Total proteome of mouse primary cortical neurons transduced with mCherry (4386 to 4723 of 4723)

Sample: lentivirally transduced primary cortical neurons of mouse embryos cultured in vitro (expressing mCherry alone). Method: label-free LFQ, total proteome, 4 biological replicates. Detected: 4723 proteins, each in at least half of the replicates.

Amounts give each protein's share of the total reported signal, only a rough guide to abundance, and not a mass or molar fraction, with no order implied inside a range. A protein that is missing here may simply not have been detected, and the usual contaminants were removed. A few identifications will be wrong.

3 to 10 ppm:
gene	protein id	description
Abcb8	Q9CXJ4	Mitochondrial potassium channel ATP-binding subunit
Acvr2a	P27038	Activin receptor type-2A
Alg11	Q3TZM9	GDP-Man:Man(3)GlcNAc(2)-PP-Dol alpha-1,2-mannosyltransferase
Alkbh8	Q80Y20	tRNA (carboxymethyluridine(34)-5-O)-methyltransferase ALKBH8
Aox2	Q5SGK3	Aldehyde oxidase 2
Aplp1	Q03157	Amyloid beta precursor like protein 1
Arg1	Q61176	Arginase-1
Arih2	Q9Z1K6	E3 ubiquitin-protein ligase ARIH2
Armcx4	E9PWM3	Armadillo repeat containing, X-linked 4
Atp8a2	P98200	Phospholipid-transporting ATPase IB
B3gnt5	Q8BGY6	Lactosylceramide 1,3-N-acetyl-beta-D-glucosaminyltransferase
Bcar1	Q61140	Breast cancer anti-estrogen resistance protein 1
Bcl2l1	Q64373	Bcl-2-like protein 1
Bcl7a/Bcl7b	Q9CXE2	B-cell CLL/lymphoma 7 protein family member A
Bltp3a	B2KF50	Bridge-like lipid transfer protein family member 3A
Bltp3b	A2RSJ4	Bridge-like lipid transfer protein family member 3B
Bnip3l	Q9Z2F7	BCL2/adenovirus E1B 19 kDa protein-interacting protein 3-like
Bptf	E9Q6A7	Bromodomain PHD finger transcription factor
Bscl2	Q9Z2E9	Seipin
C9orf72	Q6DFW0	Guanine nucleotide exchange factor C9orf72 homolog
Ccdc51	Q3URS9	Mitochondrial potassium channel
Ccm2	Q8K2Y9	Cerebral cavernous malformations protein 2 homolog
Cdc73	Q8JZM7	Parafibromin
Cdk7	Q03147	Cyclin-dependent kinase 7
Cenpf	E9Q3P4	Centromere protein F
Chn2	Q3V2R3	Chimaerin
Chsy1	Q6ZQ11	Chondroitin sulfate synthase 1
Clstn1	Q9EPL2	Calsyntenin-1
Clstn2	Q9ER65	Calsyntenin-2
Cnpy3	Q9DAU1	Protein canopy homolog 3
Coa7	Q921H9	Cytochrome c oxidase assembly factor 7
Commd6	Q3V4B5	COMM domain-containing protein 6
Cpt1c	Q8BGD5	Palmitoyl thioesterase CPT1C
Csnk1g1	Q8BTH8	Casein kinase I isoform gamma-1
Dcp2	Q9CYC6	m7GpppN-mRNA hydrolase
Depdc5	P61460	GATOR1 complex protein DEPDC5
Dgkg	Q91WG7	Diacylglycerol kinase gamma
Dmwd	Q08274	Dystrophia myotonica WD repeat-containing protein
Dnajb14	Q149L6	DnaJ homolog subfamily B member 14
Dnajc19	Q9CQV7	Mitochondrial import inner membrane translocase subunit TIM14
Dnal1	Q05A62	Dynein axonemal light chain 1
Dok4	Q99KE3	Docking protein 4
Dph6	Q9CQ28	Diphthine--ammonia ligase
Dpp10	Q6NXK7	Inactive dipeptidyl peptidase 10
Dpyd	Q8CHR6	Dihydropyrimidine dehydrogenase [NADP(+)]
Drosha	Q5HZJ0	Ribonuclease 3
Dync2h1	Q45VK7	Cytoplasmic dynein 2 heavy chain 1
Echdc1	Q9D9V3	Ethylmalonyl-CoA decarboxylase
Ednrb	P48302	Endothelin receptor type B
Emc4	Q9CZX9	ER membrane protein complex subunit 4
Eps15	P42567	Epidermal growth factor receptor substrate 15
Ext2	P70428	Exostosin-2
Fam117b	Q3U3E2	Protein FAM117B
Fam171a1	A2ATK9	Family with sequence similarity 171, member A1
Fam171b	Q14CH0	Protein FAM171B
Fam98c	E9PYD1	Family with sequence similarity 98, member C
Fcsk	Q7TMC8	L-fucose kinase
Fer	P70451	Tyrosine-protein kinase Fer
Fgfbp3	Q1HCM0	Fibroblast growth factor-binding protein 3
Flrt3	Q8BGT1	Leucine-rich repeat transmembrane protein FLRT3
Fstl4	Q5STE3	Follistatin-related protein 4
Gabra3	P26049	Gamma-aminobutyric acid receptor subunit alpha-3
Galnt17	Q7TT15	Polypeptide N-acetylgalactosaminyltransferase 17
Ggct	Q9D7X8	Gamma-glutamylcyclotransferase
Gnpnat1	Q9JK38	Glucosamine 6-phosphate N-acetyltransferase
Gorasp1	Q91X51	Golgi reassembly-stacking protein 1
Grm1	P97772	Metabotropic glutamate receptor 1
Gtdc1	Q8BW56	tRNA-queuosine alpha-mannosyltransferase
Hgd	O09173	Homogentisate 1,2-dioxygenase
Hook1	Q8BIL5	Protein Hook homolog 1
Hsd17b11	Q9EQ06	Estradiol 17-beta-dehydrogenase 11
Iap	P03975	IgE-binding protein
Ift140	E9PY46	Intraflagellar transport protein 140 homolog
Ilvbl	Q8BU33	2-hydroxyacyl-CoA lyase 2
Imp4	Q8VHZ7	U3 small nucleolar ribonucleoprotein protein IMP4
Isca1	Q9D924	Iron-sulfur cluster assembly 1 homolog, mitochondrial
Isyna1	Q9JHU9	Inositol-3-phosphate synthase 1
Kat2a	Q9JHD2	Histone acetyltransferase KAT2A
Kcnj10	Q9JM63	ATP-sensitive inward rectifier potassium channel 10
Klc4	Q9DBS5	Kinesin light chain 4
Lage3	Q9CR70	EKC/KEOPS complex subunit Lage3
Larp6	Q8BN59	La-related protein 6
Limk1	P53668	LIM domain kinase 1
Lmf2	Q8C3X8	Lipase maturation factor 2
Lpcat4	Q6NVG1	Lysophospholipid acyltransferase LPCAT4
Lrrc8d	Q8BGR2	Volume-regulated anion channel subunit LRRC8D
Lsm1	Q8VC85	U6 snRNA-associated Sm-like protein LSm1
Maip1	Q8BHE8	m-AAA protease-interacting protein 1, mitochondrial
Man1a2	P39098	Mannosyl-oligosaccharide 1,2-alpha-mannosidase IB
Man2a2	Q8BRK9	Alpha-mannosidase 2x
Map2k7	Q8CE90	Dual specificity mitogen-activated protein kinase kinase 7
Mcee	Q9D1I5	Methylmalonyl-CoA epimerase, mitochondrial
Med10	Q9CXU0	Mediator of RNA polymerase II transcription subunit 10
Med15	Q924H2	Mediator of RNA polymerase II transcription subunit 15
Mib1	Q80SY4	E3 ubiquitin-protein ligase MIB1
Mid1	O70583	E3 ubiquitin-protein ligase Midline-1
Mindy1	Q76LS9	Ubiquitin carboxyl-terminal hydrolase MINDY-1
Mpp1	P70290	55 kDa erythrocyte membrane protein
Msra	Q9D6Y7	Mitochondrial peptide methionine sulfoxide reductase
Mterf2	Q8BKY8	Transcription termination factor 2, mitochondrial
Mtg1	Q8R2R6	Mitochondrial ribosome-associated GTPase 1
Mthfd2	P18155	Bifunctional methylenetetrahydrofolate dehydrogenase/cyclohydrolase, mitochondrial
Mtmr6	Q8VE11	Phosphatidylinositol-3,5-bisphosphate 3-phosphatase MTMR6
Mycbp	Q9EQS3	c-Myc-binding protein
Ncoa7	Q6DFV7	Nuclear receptor coactivator 7
Ndufaf4	Q9D1H6	NADH dehydrogenase [ubiquinone] 1 alpha subcomplex assembly factor 4
Nelfcd	Q922L6	Negative elongation factor D
Nhp2	Q9CRB2	H/ACA ribonucleoprotein complex subunit 2
Nr4a3	Q9QZB6	Nuclear receptor subfamily 4 group A member 3
Nup98	Q6PFD9	Nuclear pore complex protein Nup98-Nup96
Otud7a	Q8R554	OTU domain-containing protein 7A
Pck2	Q8BH04	Phosphoenolpyruvate carboxykinase [GTP], mitochondrial
Pdgfra	P26618	Platelet-derived growth factor receptor alpha
Phc3	Q8CHP6	Polyhomeotic-like protein 3
Pin4	Q9CWW6	Peptidyl-prolyl cis-trans isomerase NIMA-interacting 4
Ppfia4	B8QI36	Liprin-alpha 4
Ppip5k2	Q6ZQB6	Inositol hexakisphosphate and diphosphoinositol-pentakisphosphate kinase 2
Ppp1r10	Q80W00	Serine/threonine-protein phosphatase 1 regulatory subunit 10
Ppp1r12b	Q8BG95	Protein phosphatase 1 regulatory subunit 12B
Prss12	O08762	Neurotrypsin
Ptpn12	P35831	Tyrosine-protein phosphatase non-receptor type 12
Ptprn2	P80560	Receptor-type tyrosine-protein phosphatase N2
Rab3ip	Q68EF0	Rab-3A-interacting protein
Rabif	Q91X96	Guanine nucleotide exchange factor MSS4
Rbm7	Q9CQT2	RNA-binding protein 7
Rftn1	Q6A0D4	Raftlin
Rimoc1	Q8BR90	RAB7A-interacting MON1-CCZ1 complex subunit 1
Riok3	Q9DBU3	Serine/threonine-protein kinase RIO3
Rmnd1	Q8CI78	Required for meiotic nuclear division protein 1 homolog
Robo1	O89026	Roundabout homolog 1
Rwdd4	Q9CPR1	RWD domain-containing protein 4
Sanbr	Q68FF0	SANT and BTB domain regulator of class switch recombination
Sh2d3c	Q9QZS8	SH2 domain-containing protein 3C
Sh3bp4	Q921I6	SH3 domain-binding protein 4
Sipa1l2	Q80TE4	Signal-induced proliferation-associated 1-like protein 2
Skic3	F8VPK0	Superkiller complex protein 3
Skt	A2AQ25	Sickle tail protein
Slc12a6	Q924N4	Solute carrier family 12 member 6
Slc25a29	Q8BL03	Mitochondrial basic amino acids transporter
Slc39a7	Q31125	Zinc transporter SLC39A7
Slc7a14	Q8BXR1	Solute carrier family 7 member 14
Slitrk5	Q810B7	SLIT and NTRK-like protein 5
Slmap	Q3URD3	Sarcolemmal membrane-associated protein
Smndc1	Q8BGT7	Survival of motor neuron-related-splicing factor 30
Stim1	P70302	Stromal interaction molecule 1
Stx6	Q9JKK1	Syntaxin-6
Syvn1	Q9DBY1	E3 ubiquitin-protein ligase synoviolin
Tab1	Q8CF89	TGF-beta-activated kinase 1 and MAP3K7-binding protein 1
Tax1bp3	Q9DBG9	Tax1-binding protein 3
Tbc1d15	Q9CXF4	TBC1 domain family member 15
Tdrd7	Q8K1H1	Tudor domain-containing protein 7
Tfb1m	Q8JZM0	Dimethyladenosine transferase 1, mitochondrial
Tmem163	Q8C996	Transmembrane protein 163
Tmem256	Q5F285	Transmembrane protein 256
Tmem38a	Q3TMP8	Trimeric intracellular cation channel type A
Tpgs1	Q99MS8	Tubulin polyglutamylase complex subunit 1
Tprkb	Q8QZZ7	EKC/KEOPS complex subunit Tprkb
Trafd1	Q3UDK1	TRAF-type zinc finger domain-containing protein 1
Trmt61a	Q80XC2	tRNA (adenine(58)-N(1))-methyltransferase catalytic subunit TRMT61A
Tspan9	Q8BJU2	Tetraspanin-9
Ttc27	Q8CD92	Tetratricopeptide repeat protein 27
Ttll1	Q91V51	Polyglutamylase complex subunit TTLL1
Txndc16	Q7TN22	Thioredoxin domain-containing protein 16
Ube2g1	P62254	Ubiquitin-conjugating enzyme E2 G1
Ube2g2	P60605	Ubiquitin-conjugating enzyme E2 G2
Uvrag	Q8K245	UV radiation resistance-associated protein
Vav2	Q60992	Guanine nucleotide exchange factor VAV2
Wdr46	Q9Z0H1	WD repeat-containing protein 46
Wwc1	Q5SXA9	Protein KIBRA
Xpo4	Q9ESJ0	Exportin-4
Xpr1	Q9Z0U0	Solute carrier family 53 member 1
Yeats4	Q9CR11	YEATS domain-containing protein 4
Zfx	P17012	Zinc finger X-chromosomal protein
Zfyve1	Q810J8	Zinc finger FYVE domain-containing protein 1
Znf148	Q61624	Zinc finger protein 148
Znf771	Q8BJ90	Zinc finger protein 771
Znf865	Q3U3I9	Zinc finger protein 865

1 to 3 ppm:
symbol	protein id	protein
Abhd11	Q8K4F5	sn-1-specific diacylglycerol lipase ABHD11
Ablim3	Q69ZX8	Actin-binding LIM protein 3
Adamts17	D3YX90	ADAM metallopeptidase with thrombospondin type 1 motif 17
Afg1l	Q3V384	AFG1-like ATPase
Ak6	Q8VCP8	Adenylate kinase isoenzyme 6
Alg1	Q921Q3	Chitobiosyldiphosphodolichol beta-mannosyltransferase
Angel2	Q8K1C0	Protein angel homolog 2
Anks1a	P59672	Ankyrin repeat and SAM domain-containing protein 1A
Ano8	Q6PB70	Anoctamin-8
Appbp2	Q9DAX9	Amyloid protein-binding protein 2
Atg9a	Q68FE2	Autophagy-related protein 9A
Atn1	O35126	Atrophin-1
Atrnl1	Q6A051	Attractin-like protein 1
B3gat2	P59270	Galactosylgalactosylxylosylprotein 3-beta-glucuronosyltransferase 2
Bad	Q61337	Bcl2-associated agonist of cell death
Bckdk	O55028	Branched-chain alpha-ketoacid dehydrogenase kinase
Bola1	Q9D8S9	BolA-like protein 1
Cacna1a	P97445	Voltage-dependent P/Q-type calcium channel subunit alpha-1A
Cacnb4	Q8R0S4	Voltage-dependent L-type calcium channel subunit beta-4
Cactin	Q9CS00	Splicing factor Cactin
Cadps2	Q8BYR5	Calcium-dependent secretion activator 2
Cbl	P22682	E3 ubiquitin-protein ligase CBL
Cbx8	Q9QXV1	Chromobox protein homolog 8
Ccdc186	Q8C9S4	Coiled-coil domain-containing protein 186
Ccdc85c	E9Q6B2	Coiled-coil domain-containing protein 85C
Ccnt1	Q9QWV9	Cyclin-T1
Cd276	Q8VE98	CD276 antigen
Clybl	Q8R4N0	Citramalyl-CoA lyase, mitochondrial
Cnnm4	Q69ZF7	Metal transporter CNNM4
Cntnap4	Q99P47	Contactin-associated protein-like 4
Cox15	Q8BJ03	Heme A synthase COX15
Cox18	Q8VC74	Cytochrome c oxidase assembly protein COX18, mitochondrial
Crot	Q9DC50	Peroxisomal carnitine O-octanoyltransferase
D3YZV9	D3YZV9	
Dcun1d5	Q9CXV9	DCN1-like protein 5
Ddhd1	Q80YA3	Phospholipase DDHD1
Dnajc8	Q6NZB0	DnaJ homolog subfamily C member 8
Dock1	Q8BUR4	Dedicator of cytokinesis protein 1
Dpp7	Q9ET22	Dipeptidyl peptidase 2
E9Q1I0	E9Q1I0	
Ears2	Q9CXJ1	Nondiscriminating glutamyl-tRNA synthetase EARS2, mitochondrial
Elmod2	Q8BGF6	ELMO domain-containing protein 2
Epg5	Q80TA9	Ectopic P granules protein 5 homolog
Fam193a	Q8CGI1	Protein FAM193A
Fam234b	Q8BYI8	Protein FAM234B
Fcho2	Q3UQN2	F-BAR domain only protein 2
Fgd4	Q91ZT5	FYVE, RhoGEF and PH domain-containing protein 4
Fiz1	Q9WTJ4	Flt3-interacting zinc finger protein 1
Focad	A2AKG8	Focadhesin
Fzd3	Q61086	Frizzled-3
Gale	Q8R059	UDP-glucose 4-epimerase
Garem1	Q3UFT3	GRB2-associated and regulator of MAPK protein
Gbe1	Q9D6Y9	1,4-alpha-glucan-branching enzyme
Gca	Q8VC88	Grancalcin
Glb1	P23780	Beta-galactosidase
Heca	Q3V1N5	Hdc homolog, cell cycle regulator
Hexb	P20060	Beta-hexosaminidase subunit beta
Homer3	Q99JP6	Homer protein homolog 3
Hs1bp3	Q3TC93	HCLS1-binding protein 3
Iah1	Q9DB29	Isoamyl acetate-hydrolyzing esterase 1 homolog
Ift25	Q9D6H2	Intraflagellar transport protein 25 homolog
IntS13	Q8QZV7	Integrator complex subunit 13
Jmy	Q9QXM1	Junction-mediating and -regulatory protein
Kazn	Q69ZS8	Kazrin
Klhdc2	Q4G5Y1	Kelch domain-containing protein 2
Lmtk2	Q3TYD6	Serine/threonine-protein kinase LMTK2
Lrba	Q9ESE1	Lipopolysaccharide-responsive and beige-like anchor protein
Lrrc41	Q8K1C9	Leucine-rich repeat-containing protein 41
Lrrtm1	Q8K377	Leucine-rich repeat transmembrane neuronal protein 1
Lurap1	Q9D6I9	Leucine rich adaptor protein 1
Lyrm7	Q9DA03	Complex III assembly factor LYRM7
Map7	O88735	Ensconsin
Mast3	Q3U214	Microtubule-associated serine/threonine-protein kinase 3
Med12	A2AGH6	Mediator of RNA polymerase II transcription subunit 12
Med20	Q9R0X0	Mediator of RNA polymerase II transcription subunit 20
Morc3	F7BJB9	MORC family CW-type zinc finger protein 3
Mphosph8	Q3TYA6	M-phase phosphoprotein 8
Msantd4/Wnk3	Q91YU3	Myb/SANT-like DNA-binding domain-containing protein 4
Msh3	P13705	DNA mismatch repair protein Msh3
Mtres1	Q9CQF4	Mitochondrial transcription rescue factor 1
Neto2	Q8BNJ6	Neuropilin and tolloid-like protein 2
Nf2	P46662	Merlin
Nol10	Q5RJG1	Nucleolar protein 10
Nosip	Q9D6T0	Nitric oxide synthase-interacting protein
Npl	Q9DCJ9	N-acetylneuraminate lyase
Nr2c2ap	Q3TV70	Nuclear receptor 2C2-associated protein
Nucb2	P81117	Nucleobindin-2
Nyap1	Q6PFX7	Neuronal tyrosine-phosphorylated phosphoinositide-3-kinase adapter 1
Orc3	Q9JK30	Origin recognition complex subunit 3
Ostf1	Q62422	Osteoclast-stimulating factor 1
Palmd	Q9JHU2	Palmdelphin
Pank3/Pank2	Q8R2W9	Pantothenate kinase 3
Patz1	Q5NBY9	POZ (BTB) and AT hook-containing zinc finger 1
Pcdhgc4	Q91XX0	Protocadherin gamma C4
Pcmtd2	Q8BHD8	Protein-L-isoaspartate O-methyltransferase domain-containing protein 2
Pdk2	Q9JK42	[Pyruvate dehydrogenase (acetyl-transferring)] kinase isozyme 2, mitochondrial
Pfkfb2	P70265	6-phosphofructo-2-kinase/fructose-2,6-bisphosphatase 2
Pgap4	Q91YV9	GPI-N-acetylgalactosamine transferase PGAP4
Pkn2	Q8BWW9	Serine/threonine-protein kinase N2
Pnkp	Q9JLV6	Bifunctional polynucleotide phosphatase/kinase
Pnpla6	Q3TRM4	Patatin-like phospholipase domain-containing protein 6
Polr1b	P70700	DNA-directed RNA polymerase I subunit RPA2
Polr2l	P62876	DNA-directed RNA polymerases I, II, and III subunit RPABC5
Polr3d	Q91WD1	DNA-directed RNA polymerase III subunit RPC4
Pomk	Q3TUA9	Protein O-mannose kinase
Ptk2b	Q9QVP9	Protein-tyrosine kinase 2-beta
Q922M7	Q922M7	Ashwin
QNG1	G3X8U3	Queuosine 5'-phosphate N-glycosylase/hydrolase
Qtrt1	Q9JMA2	Queuine tRNA-ribosyltransferase catalytic subunit 1
Rai1	Q61818	Retinoic acid-induced protein 1
Rbm42	Q91V81	RNA-binding protein 42
Rbmx2	Q8R0F5	RNA-binding motif protein, X-linked 2
Rc3h2	P0C090	Roquin-2
Rnaset2	Q5FWA0	Ribonuclease T2
Rnf11	Q9QYK7	RING finger protein 11
Rpp25l	Q99JH1	Ribonuclease P protein subunit p25-like protein
Rps6ka2	Q9WUT3	Ribosomal protein S6 kinase alpha-2
Rrp15	Q9CYX7	RRP15-like protein
Sap130	Q8BIH0	Histone deacetylase complex subunit SAP130
Scg2	Q03517	Secretogranin-2
Selenos	Q9BCZ4	Selenoprotein S
Serpini1	O35684	Neuroserpin
Sigmar1	O55242	Sigma non-opioid intracellular receptor 1
Slc16a7	O70451	Monocarboxylate transporter 2
Slc25a36	Q922G0	Solute carrier family 25 member 36
Slc38a1	Q8K2P7	Sodium-coupled neutral amino acid symporter 1
Smg8	Q8VE18	Nonsense-mediated mRNA decay factor SMG8
Snx29	Q9D3S3	Sorting nexin-29
Spns1	Q8R0G7	Protein spinster homolog 1
St8sia2	O35696	Alpha-2,8-sialyltransferase 8B
Tbc1d19	Q8VDV7	TBC1 domain family, member 19
Tmem186	Q9CR76	Transmembrane protein 186
Tmem87a	Q8BXN9	Transmembrane protein 87A
Tor2a	Q8R1J9	Torsin-2A
Tox4/Tox3	Q8BU11	TOX high mobility group box family member 4
Tpgs2	Q66JT5	Tubulin polyglutamylase complex subunit 2
Trim35	Q8C006	E3 ubiquitin-protein ligase TRIM35
Trmt5	Q9D0C4	tRNA (guanine(37)-N(1))-methyltransferase
Tsc22d2	E9Q7M2	TSC22 domain family protein 2
Ugcg	O88693	Ceramide glucosyltransferase
Usp29	Q9ES63	Ubiquitin carboxyl-terminal hydrolase 29
Utp6	Q8VCY6	U3 small nucleolar RNA-associated protein 6 homolog
Vcam1	P29533	Vascular cell adhesion protein 1
Wapl	Q65Z40	Wings apart-like protein homolog
Washc1	Q8VDD8	WASH complex subunit 1
Wdr75	Q3U821	WD repeat-containing protein 75
Wipf3	P0C7L0	WAS/WASL-interacting protein family member 3
Wls	Q6DID7	Protein wntless homolog
Wwox	Q91WL8	WW domain-containing oxidoreductase
Zc3hc1	Q80YV2	Zinc finger C3HC-type protein 1
Zng1	Q8VEH6	Zinc-regulated GTPase metalloprotein activator 1
Znrd2	P56873	Protein ZNRD2
Zrsr2-ps1	Q64707	U2 small nuclear ribonucleoprotein auxiliary factor 35 kDa subunit-related protein 2-like

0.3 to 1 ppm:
gene	protein id	protein
Adcy9	P51830	Adenylate cyclase type 9
Casp6	O08738	Caspase-6
Efr3a	Q8BG67	Protein EFR3 homolog A
Endog	O08600	Endonuclease G, mitochondrial
Myo9b	Q9QY06	Unconventional myosin-IXb
Rims2	Q9EQZ7	Regulating synaptic membrane exocytosis protein 2
Utp4	Q8R2N2	U3 small nucleolar RNA-associated protein 4 homolog
Zfp644	E9Q624	Zinc finger protein 644